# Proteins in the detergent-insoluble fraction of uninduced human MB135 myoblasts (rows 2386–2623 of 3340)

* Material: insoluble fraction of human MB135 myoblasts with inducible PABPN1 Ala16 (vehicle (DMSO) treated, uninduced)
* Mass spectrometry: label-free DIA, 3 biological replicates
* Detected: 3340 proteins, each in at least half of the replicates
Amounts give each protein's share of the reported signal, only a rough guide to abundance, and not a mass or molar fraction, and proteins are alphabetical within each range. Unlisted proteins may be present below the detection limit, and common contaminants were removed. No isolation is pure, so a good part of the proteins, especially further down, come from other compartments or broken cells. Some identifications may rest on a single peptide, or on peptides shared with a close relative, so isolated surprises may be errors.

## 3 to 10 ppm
ATP-binding cassette sub-family F member 3 (ABCF3) [Q9NUQ8]; Palmitoyl-protein thioesterase ABHD10, mitochondrial (ABHD10) [Q9NUJ1]; Acyl-CoA-binding domain-containing protein 5 (ACBD5) [Q5T8D3]; Acyl-coenzyme A thioesterase 8 (ACOT8) [O14734]; ATPase family gene 2 protein homolog A (AFG2A) [Q8NB90]; Aminoacyl tRNA synthase complex-interacting multifunctional protein 1 (AIMP1) [Q12904]; Aminoacyl tRNA synthase complex-interacting multifunctional protein 2 (AIMP2) [Q13155]; Aldehyde dehydrogenase family 3 member A2 (ALDH3A2) [P51648]; Anaphase-promoting complex subunit 4 (ANAPC4) [Q9UJX5]; Ankyrin repeat and sterile alpha motif domain-containing protein 1B (ANKS1B) [Q7Z6G8]; Annexin A4 (ANXA4) [P09525]; AP-1 complex subunit mu-1 (AP1M1) [Q9BXS5]; AP-3 complex subunit beta-1 (AP3B1) [O00203]; AP-3 complex subunit delta-1 (AP3D1) [O14617]; Apolipoprotein E (APOE) [P02649]; Brefeldin A-inhibited guanine nucleotide-exchange protein 2 (ARFGEF2/ARFGEF1) [Q9Y6D5]; Rho guanine nucleotide exchange factor 7 (ARHGEF7/ARHGEF6) [Q14155]; ADP-ribosylation factor-like protein 6-interacting protein 4 (ARL6IP4) [Q66PJ3]; Acid ceramidase (ASAH1) [Q13510]; Histone chaperone ASF1A (ASF1A) [Q9Y294].
Activating transcription factor 7-interacting protein 1 (ATF7IP) [Q6VMQ6]; Atlastin-3 (ATL3) [Q6DD88]; Endoplasmic reticulum transmembrane helix translocase (ATP13A1) [Q9HD20]; Sodium/potassium-transporting ATPase subunit beta-3 (ATP1B3) [P54709]; V-type proton ATPase subunit C 1 (ATP6V1C1) [P21283]; V-type proton ATPase subunit G 1 (ATP6V1G1) [O75348]; Lipid droplet-regulating VLDL assembly factor AUP1 (AUP1) [Q9Y679]; Apoptosis regulator BAX (BAX) [Q07812]; Basal cell adhesion molecule (BCAM) [P50895]; Biorientation of chromosomes in cell division protein 1-like 1 (BOD1L1) [Q8NFC6]; Golgi-resident adenosine 3',5'-bisphosphate 3'-phosphatase (BPNT2) [Q9NX62]; Splicing factor C9orf78 (C9orf78) [Q9NZ63]; Multifunctional protein CAD (CAD) [P27708]; Calcium-regulated heat-stable protein 1 (CARHSP1) [Q9Y2V2]; Cysteine--tRNA ligase, cytoplasmic (CARS1) [P49589]; Coiled-coil domain-containing protein 124 (CCDC124) [Q96CT7]; PAT complex subunit CCDC47 (CCDC47) [Q96A33]; Coiled-coil domain-containing protein 50 (CCDC50) [Q8IVM0]; Cyclin-K (CCNK) [O75909]; Cell division cycle protein 16 homolog (CDC16) [Q13042].
Cadherin-2 (CDH2) [P19022]; Centrosome-associated protein 350 (CEP350) [Q5VT06]; Chloride intracellular channel protein 6 (CLIC6) [Q96NY7]; Cytosolic non-specific dipeptidase (CNDP2) [Q96KP4]; CCR4-NOT transcription complex subunit 1 (CNOT1) [A5YKK6]; 2',3'-cyclic-nucleotide 3'-phosphodiesterase (CNP) [P09543]; Coronin-1A (CORO1A/CORO1C) [P31146]; Cytochrome c oxidase copper chaperone (COX17) [Q14061]; Ceruloplasmin (CP) [P00450]; Oxygen-dependent coproporphyrinogen-III oxidase, mitochondrial (CPOX) [P36551]; Crk-like protein (CRKL) [P46109]; Quinone oxidoreductase (CRYZ) [Q08257]; Cullin-5 (CUL5) [Q93034]; CXXC-type zinc finger protein 1 (CXXC1) [Q9P0U4]; CYFIP-related Rac1 interactor B (CYRIB) [Q9NUQ9]; Disabled homolog 2 (DAB2) [P98082]; Dystroglycan 1 (DAG1) [Q14118]; DDB1- and CUL4-associated factor 7 (DCAF7) [P61962]; N(G),N(G)-dimethylarginine dimethylaminohydrolase 1 (DDAH1) [O94760]; DDRGK domain-containing protein 1 (DDRGK1) [Q96HY6].
Dedicator of cytokinesis protein 6 (DOCK6/DOCK7) [Q96HP0]; Cytoplasmic dynein 1 intermediate chain 2 (DYNC1I2) [Q13409]; ER membrane protein complex subunit 2 (EMC2) [Q15006]; BRCA2-interacting transcriptional repressor EMSY (EMSY) [Q7Z589]; Band 4.1-like protein 2 (EPB41L2) [O43491]; Splicing factor ESS-2 homolog (ESS2) [Q96DF8]; Exocyst complex component 4 (EXOC4) [Q96A65]; Histone-lysine N-methyltransferase EZH2 (EZH2) [Q15910]; Oxaloacetate tautomerase FAHD2A, mitochondrial (FAHD2A) [Q96GK7]; Constitutive coactivator of peroxisome proliferator-activated receptor gamma (FAM120B) [Q96EK7]; Constitutive coactivator of PPAR-gamma-like protein 2 (FAM120C) [Q9NX05]; FAST kinase domain-containing protein 2, mitochondrial (FASTKD2) [Q9NYY8]; GRB10-interacting GYF protein 2 (GIGYF2) [Q6Y7W6]; PDZ domain-containing protein GIPC1 (GIPC1) [O14908]; Glia maturation factor beta (GMFB) [P60983]; GMP synthase [glutamine-hydrolyzing] (GMPS) [P49915]; Golgi reassembly-stacking protein 2 (GORASP2) [Q9H8Y8]; Aspartate aminotransferase, cytoplasmic (GOT1) [P17174]; Platelet glycoprotein IX (GP9) [P14770]; General transcription factor IIF subunit 2 (GTF2F2) [P13984].
GTP-binding protein 1 (GTPBP1) [O00178]; Histidine--tRNA ligase, mitochondrial (HARS2) [P49590]; Haloacid dehalogenase-like hydrolase domain-containing 5 (HDHD5) [Q9BXW7]; Hexokinase-2 (HK2) [P52789]; Hippocalcin-like protein 1 (HPCAL1) [P37235]; Estradiol 17-beta-dehydrogenase 11 (HSD17B11) [Q8NBQ5]; Heat shock protein 105 kDa (HSPH1) [Q92598]; Isocitrate dehydrogenase [NAD] subunit beta, mitochondrial (IDH3B) [O43837]; Integrator complex subunit 12 (INTS12) [Q96CB8]; Integrator complex subunit 6 (INTS6) [Q9UL03]; Interferon regulatory factor 2-binding protein 1 (IRF2BP1) [Q8IU81]; Integrin alpha-3 (ITGA3) [P26006]; Inositol 1,4,5-trisphosphate-gated calcium channel ITPR2 (ITPR2/ITPR3/ITPR1) [Q14571]; Inositol 1,4,5-trisphosphate-gated calcium channel ITPR3 (ITPR3) [Q14573]; Protein ITPRID2 (ITPRID2) [P28290]; Histone acetyltransferase KAT6B (KAT6B/KAT6A) [Q8WYB5]; Lysine-specific demethylase 3B (KDM3B) [Q7LBC6]; Lysine-specific demethylase 5B (KDM5B) [Q9UGL1]; Kinectin (KTN1) [Q86UP2]; Mitochondrial proton/calcium exchanger protein (LETM1) [O95202].
Ligand-dependent nuclear receptor-interacting factor 1 (LRIF1) [Q5T3J3]; Leucine-rich repeat-containing protein 41 (LRRC41) [Q15345]; Leucine-rich repeat flightless-interacting protein 2 (LRRFIP2) [Q9Y608]; Leukotriene A-4 hydrolase (LTA4H) [P09960]; Latent-transforming growth factor beta-binding protein 2 (LTBP2) [Q14767]; Microtubule-associated protein 1B (MAP1B/MAP1A) [P46821]; Dual specificity mitogen-activated protein kinase kinase 4 (MAP2K4) [P45985]; Mitogen-activated protein kinase kinase kinase 20 (MAP3K20) [Q9NYL2]; MAU2 chromatid cohesion factor homolog (MAU2) [Q9Y6X3]; MAP3K12-binding inhibitory protein 1 (MBIP) [Q9NS73]; MBT domain-containing protein 1 (MBTD1/L3MBTL2) [Q05BQ5]; [F-actin]-monooxygenase MICAL1 (MICAL1) [Q8TDZ2]; Matrix metalloproteinase-14 (MMP14) [P50281]; CDK-activating kinase assembly factor MAT1 (MNAT1) [P51948]; Large ribosomal subunit protein mL38 (MRPL38) [Q96DV4]; Large ribosomal subunit protein mL62 (MRPL58) [Q14197]; Large ribosomal subunit protein bL9m (MRPL9) [Q9BYD2]; Small ribosomal subunit protein mS27 (MRPS27) [Q92552]; Small ribosomal subunit protein uS7m (MRPS7) [Q9Y2R9]; Ribosome-recycling factor, mitochondrial (MRRF) [Q96E11].
Mitochondrial fission regulator 1-like (MTFR1L) [Q9H019]; Myotrophin (MTPN) [P58546]; Metaxin-1 (MTX1) [Q13505]; Myeloid-derived growth factor (MYDGF) [Q969H8]; N-acetyl-D-glucosamine kinase (NAGK) [Q9UJ70]; Nicotinamide phosphoribosyltransferase (NAMPT) [P43490]; Nucleoporin NDC1 (NDC1) [Q9BTX1]; NADH dehydrogenase [ubiquinone] 1 alpha subcomplex subunit 7 (NDUFA7) [O95182]; NADH dehydrogenase [ubiquinone] 1 beta subcomplex subunit 3 (NDUFB3) [O43676]; NADH dehydrogenase [ubiquinone] iron-sulfur protein 6, mitochondrial (NDUFS6) [O75380]; Merlin (NF2) [P35240]; Nuclear transcription factor Y subunit gamma (NFYC) [Q13952]; Nucleoside diphosphate kinase homolog 7 (NME7) [Q9Y5B8]; BOS complex subunit NOMO3 (NOMO3/NOMO1/NOMO2) [P69849]; Nitric oxide synthase-interacting protein (NOSIP) [Q9Y314]; Nuclear protein localization protein 4 homolog (NPLOC4) [Q8TAT6]; NSFL1 cofactor p47 (NSFL1C) [Q9UNZ2]; RNA cytosine C(5)-methyltransferase NSUN2 (NSUN2) [Q08J23]; Kinetochore protein Nuf2 (NUF2) [Q9BZD4]; Nucleoporin NUP42 (NUP42) [O15504].
Nucleoporin p58/p45 (NUP58) [Q9BVL2]; Opioid growth factor receptor (OGFR) [Q9NZT2]; Oxysterol-binding protein-related protein 8 (OSBPL8) [Q9BZF1]; Ubiquitin thioesterase OTUB1 (OTUB1) [Q96FW1]; Alpha-parvin (PARVA) [Q9NVD7]; Phosphoenolpyruvate carboxykinase [GTP], mitochondrial (PCK2) [Q16822]; PEST proteolytic signal-containing nuclear protein (PCNP) [Q8WW12]; Protein disulfide-isomerase A5 (PDIA5) [Q14554]; [Pyruvate dehydrogenase (acetyl-transferring)] kinase isozyme 1, mitochondrial (PDK1) [Q15118]; ATP-dependent 6-phosphofructokinase, muscle type (PFKM) [P08237]; PHD finger protein 20-like protein 1 (PHF20L1) [A8MW92]; PHD finger protein 3 (PHF3) [Q92576]; GPI-anchor transamidase component PIGU (PIGU) [Q9H490]; Presequence protease, mitochondrial (PITRM1) [Q5JRX3]; Serine/threonine-protein kinase N2 (PKN2) [Q16513]; Phosphomannomutase 2 (PMM2) [O15305]; Polyribonucleotide nucleotidyltransferase 1, mitochondrial (PNPT1) [Q8TCS8]; POC1 centriolar protein homolog A (POC1A) [Q8NBT0]; Podocalyxin (PODXL) [O00592]; DNA-directed RNA polymerase I subunit RPA43 (POLR1F) [Q3B726].
DNA-directed RNA polymerase III subunit RPC1 (POLR3A) [O14802]; DNA-directed RNA polymerase III subunit RPC6 (POLR3F) [Q9H1D9]; Ribonuclease P protein subunit p29 (POP4) [O95707]; Inorganic pyrophosphatase (PPA1) [Q15181]; Periphilin-1 (PPHLN1) [Q8NEY8]; RING-type E3 ubiquitin-protein ligase PPIL2 (PPIL2) [Q13356]; Serine/threonine-protein phosphatase 2A 55 kDa regulatory subunit B alpha isoform (PPP2R2A) [P63151]; PRA1 family protein 2 (PRAF2) [O60831]; Prolyl endopeptidase (PREP) [P48147]; Proteasome activator complex subunit 3 (PSME3) [P61289]; Pumilio homolog 1 (PUM1) [Q14671]; Pseudouridylate synthase 7 homolog (PUS7) [Q96PZ0]; Paxillin (PXN) [P49023]; Rab11 family-interacting protein 5 (RAB11FIP5) [Q9BXF6]; Ras-related protein Rab-5B (RAB5B) [P61020]; Rab-like protein 3 (RABL3) [Q5HYI8]; Ras GTPase-activating protein 1 (RASA1) [P20936]; Ribonucleoprotein PTB-binding 1 (RAVER1) [Q8IY67]; RNA-binding protein 33 (RBM33) [Q96EV2]; RNA-binding motif protein, X-linked 2 (RBMX2) [Q9Y388].
Protein RCC2 (RCC2) [Q9P258]; REST corepressor 1 (RCOR1) [Q9UKL0]; Retinol dehydrogenase 5 (RDH5) [Q92781]; Transcription factor p65 (RELA) [Q04206]; GTP-binding protein Rheb (RHEB) [Q15382]; Mitochondrial Rho GTPase 2 (RHOT2) [Q8IXI1]; E3 ubiquitin-protein transferase RMND5A (RMND5A) [Q9H871]; RNA transcription, translation and transport factor protein (RTRAF) [Q9Y224]; Protein S100-A16 (S100A16) [Q96FQ6]; Protein S100-A6 (S100A6) [P06703]; Serine--tRNA ligase, mitochondrial (SARS2) [Q9NP81]; Retinoid-inducible serine carboxypeptidase (SCPEP1) [Q9HB40]; Protein SDA1 homolog (SDAD1) [Q9NVU7]; Pigment epithelium-derived factor (SERPINF1) [P36955]; Histone-lysine N-methyltransferase SETD1A (SETD1A) [O15047]; Epsilon-sarcoglycan (SGCE) [O43556]; Serine hydroxymethyltransferase, cytosolic (SHMT1/SHMT2) [P34896]; SWI/SNF-related matrix-associated actin-dependent regulator of chromatin subfamily D member 1 (SMARCD1) [Q96GM5]; Structural maintenance of chromosomes protein 1B (SMC1B) [Q8NDV3]; Survival motor neuron protein (SMN1) [Q16637].
Synaptosomal-associated protein 23 (SNAP23) [O00161]; Spartin (SPART) [Q8N0X7]; Sushi repeat-containing protein SRPX2 (SRPX2) [O60687]; Serine/threonine-protein kinase 25 (STK25/STK24) [O00506]; Dolichyl-diphosphooligosaccharide--protein glycosyltransferase subunit STT3B (STT3B) [Q8TCJ2]; ATP-dependent RNA helicase SUPV3L1, mitochondrial (SUPV3L1) [Q8IYB8]; Nesprin-2 (SYNE2) [Q8WXH0]; Synemin (SYNM) [O15061]; Synaptopodin (SYNPO) [Q8N3V7]; Antigen peptide transporter 1 (TAP1) [Q03518]; Protein TASOR 2 (TASOR2) [Q5VWN6]; Transcription elongation factor A protein-like 4 (TCEAL4) [Q96EI5]; V-type proton ATPase 116 kDa subunit a 3 (TCIRG1) [Q13488]; Telomeric repeat-binding factor 2-interacting protein 1 (TERF2IP) [Q9NYB0]; THO complex subunit 7 (THOC7) [Q6I9Y2]; Mitochondrial import inner membrane translocase subunit TIM50 (TIMM50) [Q3ZCQ8]; Transmembrane emp24 domain-containing protein 7 (TMED7) [Q9Y3B3]; Transmembrane protein 106B (TMEM106B) [Q9NUM4]; Transmembrane protein 41B (TMEM41B) [Q5BJD5]; Translationally-controlled tumor protein (TPT1) [P13693].
Translocating chain-associated membrane protein 2 (TRAM2) [Q15035]; Tumor susceptibility gene 101 protein (TSG101) [Q99816]; UDP-N-acetylhexosamine pyrophosphorylase (UAP1) [Q16222]; Ubiquitin-conjugating enzyme E2 variant 2 (UBE2V2) [Q15819]; E3 ubiquitin-protein ligase UBR5 (UBR5) [O95071]; Cytochrome b-c1 complex subunit 9 (UQCR10) [Q9UDW1]; Ubiquitin carboxyl-terminal hydrolase 9X (USP9X) [Q93008]; Protein virilizer homolog (VIRMA) [Q69YN4]; Exportin-T (XPOT) [O43592]; Protein YIPF3 (YIPF3) [Q9GZM5]; ATP-dependent zinc metalloprotease YME1L1 (YME1L1) [Q96TA2]; YTH domain-containing family protein 2 (YTHDF2) [Q9Y5A9]; Transcriptional regulator Kaiso (ZBTB33) [Q86T24]; Zinc finger protein 202 (ZNF202) [O95125]; Zinc finger protein 318 (ZNF318) [Q5VUA4]; Zinc finger protein 462 (ZNF462) [Q96JM2]; Zinc finger protein 579 (ZNF579) [Q8NAF0]; E3 ubiquitin-protein ligase ZNF598 (ZNF598) [Q86UK7].